# Schizosaccharomyces pombe SPCC1442.05c (Uncharacterized protein C1442.05c) [O94578]

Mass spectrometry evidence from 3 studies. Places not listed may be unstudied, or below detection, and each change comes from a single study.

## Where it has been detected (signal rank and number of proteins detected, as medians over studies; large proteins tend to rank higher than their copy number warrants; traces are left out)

cultured cells; rank 1500 of 3000 (2 studies, 1500 to 1600)

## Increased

phosphate-free medium for 4 h vs before starvation, in Schizosaccharomyces pombe whole-cell lysates: 1.4-fold
phosphate-free medium for 8 h vs before starvation, in Schizosaccharomyces pombe whole-cell lysates: 1.7-fold
phosphate-free medium for 12 h vs before starvation, in Schizosaccharomyces pombe whole-cell lysates: 1.9-fold
phosphate-free medium for 24 h vs before starvation, in Schizosaccharomyces pombe whole-cell lysates: 2.5-fold